Nptxr (Neuronal pentraxin receptor) in Mus musculus

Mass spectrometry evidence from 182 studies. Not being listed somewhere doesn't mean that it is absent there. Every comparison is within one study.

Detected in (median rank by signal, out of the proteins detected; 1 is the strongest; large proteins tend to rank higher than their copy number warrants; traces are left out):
- cerebrospinal fluid | rank 110 of 1100 (7 studies, 65 to 170)
- cultured hippocampal neurons | rank 600 of 4400 (1 study)
- hippocampal CA pyramidal cell layer | rank 640 of 3800 (1 study)
- dentate gyrus | rank 770 of 3800 (2 studies, 550 to 1000)
- hippocampus | rank 900 of 4100 (44 studies, middle half 770 to 1200)
- prefrontal cortex | rank 1100 of 5600 (4 studies, 900 to 1600)
- forebrain excitatory neurons | rank 960 of 4700 (1 study)
- cortex | rank 1000 of 3400 (4 studies, 720 to 1600)
- hippocampal neurons | rank 1500 of 7300 (2 studies, 1400 to 1600)
- frontal cortex | rank 1300 of 5400 (2 studies, 1300 to 1400)
- brain | rank 1300 of 4700 (42 studies, middle half 1100 to 1800)
- cerebral cortex | rank 1300 of 4500 (13 studies, middle half 850 to 1400)
- nucleus accumbens | rank 1200 of 3600 (2 studies, 1100 to 1300)
- dentate gyrus granule cell layer | rank 1200 of 3700 (1 study)
- mixed forebrain culture | rank 1300 of 3300 (1 study)
- corpus callosum | rank 1900 of 5100 (2 studies, 1600 to 2300)
- hypothalamus | rank 2100 of 6200 (4 studies, 1200 to 3000)
- medial prefrontal cortex | rank 1300 of 2400 (1 study)
- thalamus | rank 2600 of 8800 (1 study)
- olfactory bulb | rank 2000 of 5200 (2 studies, 1900 to 2100)
- primary neurons | rank 2800 of 9200 (1 study)
- motor cortex | rank 1300 of 2100 (1 study)
- pancreatic islets | rank 2600 of 7200 (4 studies, 1700 to 4800)
- striatum | rank 2400 of 5700 (7 studies, 1300 to 3100)
- Purkinje cells | rank 1700 of 2600 (1 study)
- cerebellum | rank 2900 of 6600 (3 studies, 1900 to 3900)
- forebrain | rank 2600 of 4700 (2 studies, 1100 to 4000)
- cortico-hippocampal neurons | rank 2400 of 3800 (1 study)
- hippocampal graft (Homo sapiens with Mus musculus) | rank 3600 of 7600 (1 study)
- cortical neurons | rank 3200 of 6000 (5 studies, 2200 to 4100)
- circle of Willis | rank 2800 of 4000 (1 study)
- ML-1 cells | rank 3900 of 7000 (1 study)
- microglia | rank 4100 of 6000 (5 studies, 3100 to 4500)
- astrocytes | rank 4200 of 6200 (1 study)
- NIH-3T3 cells | rank 4400 of 6800 (1 study)

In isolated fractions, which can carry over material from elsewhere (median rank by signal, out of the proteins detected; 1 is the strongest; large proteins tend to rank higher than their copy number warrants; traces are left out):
- forebrain, integral membranes | rank 290 of 1900 (1 study)
- brain, extracellular vesicles | rank 440 of 2900 (2 studies, 360 to 510)
- striatum synaptosomes, synaptosomes | rank 430 of 2500 (1 study)
- 9091 pancreatic cancer cells, culture medium | rank 490 of 2700 (1 study)
- hippocampus, synaptosomes | rank 630 of 3900 (6 studies, 370 to 1200)
- brain endothelial cells, culture medium | rank 460 of 2000 (1 study)
- hippocampus, FACS-sorted mossy fiber synaptosomes | rank 550 of 2400 (1 study)
- brain, membranes | rank 740 of 4300 (2 studies, 710 to 760)
- cerebral cortex, synaptoneurosomes | rank 980 of 5500 (2 studies, 660 to 1300)
- brain, synaptoneurosomes | rank 880 of 4300 (1 study)
- hippocampus, P2 membrane fraction | rank 740 of 2900 (1 study)
- hippocampus, synaptic membranes | rank 760 of 2900 (1 study)
- cerebral cortex, synaptosomes | rank 1200 of 6400 (2 studies, 1100 to 1300)
- prefrontal cortex, synaptic membranes | rank 820 of 3100 (1 study)
- hippocampus, cytosol | rank 1500 of 7800 (1 study)
- cerebral cortex, cytosol | rank 1600 of 8200 (1 study)
- cortical neuron neurites, neurites | rank 1200 of 4500 (1 study)

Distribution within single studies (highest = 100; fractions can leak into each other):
- brain 100, liver 24, kidney 15
- hippocampus 100, frontal cortex 91, septum 47, olfactory bulb 37, down to cerebellum 14
- fractions of 4T1 cells: motile vesicles 100, blebbisomes 14, small extracellular vesicles 8

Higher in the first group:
- 4 weeks vs 1 week of age [brain of C57BL/6J mice]: 2.2x (n=9)
- pexidartinib (PLX3397) microglia depletion vs untreated control [cerebrospinal fluid of 3-month-old C57BL/6J mice]: 1.7x (n=9)

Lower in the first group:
- trametinib plus nintedanib (3 days) vs untreated [secreted proteins in concentrated culture supernatant of mouse 9091 pancreatic cancer cells]: 840x (n=3)
- trametinib plus nintedanib (7 days) vs untreated [secreted proteins in concentrated culture supernatant of mouse 9091 pancreatic cancer cells]: 790x (n=3)
- 18 months vs 3 months of age, A30P transgenic [cerebrospinal fluid of mice]: 1.7x (n=6)
- oxaliplatin (50 uM, 48 h) vs vehicle [cultured dorsal root ganglion explants of adult wild-type mice]: 1.6x (n=4)
- Ndufs4 knockout vs non-targeting control [allograft tumors of mouse melanoma cells grown in C57BL/6 mice]: 1.9x (n=4)
- BB94 vs DMSO [conditioned medium of cultured pancreatic cancer cells derived from KPCP mouse tumors]: 1.7x (n=3)
- Ddx41 KI/KI knock-in vs wild type [retina of mice]: 1.7x (n=3)
- glutamatergic neuron-specific Fbxo7 knockout vs wild type [synaptic membrane fraction from striatum of mice]: 1.6x (n=3)

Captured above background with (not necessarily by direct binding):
- anti-gephyrin antibody 3B11 pull-down vs control IgG pull-down [pull-downs with anti-gephyrin or control binders from cortex and hippocampus lysates of adult C57BL/6J mice vs pull-downs with control IgG from cortex and hippocampus lysates of adult C57BL/6J mice]: quantified only in 3B11 antibody (n=3, technical repeats)

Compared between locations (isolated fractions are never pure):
- MoVes vs small EVs [extracellular vesicles from mouse 4T1 breast cancer cells]: 13x higher (n=3)
- brain capillary fraction vs whole brain lysate [Mus musculus]: 2.5x lower (n=4)
- cerebellum vs hippocampus, males [Mus musculus synaptic membranes]: 5.5x lower (n=4)
- cerebellum vs frontal cortex [Mus musculus]: 6.2x lower (n=8)
- dentate gyrus granule cells vs CA pyramidal cells [Mus musculus]: 2.1x lower (n=2)
- kidney vs brain [Mus musculus]: 6.7x lower (n=2)
- liver vs brain [Mus musculus]: 4.2x lower (n=2)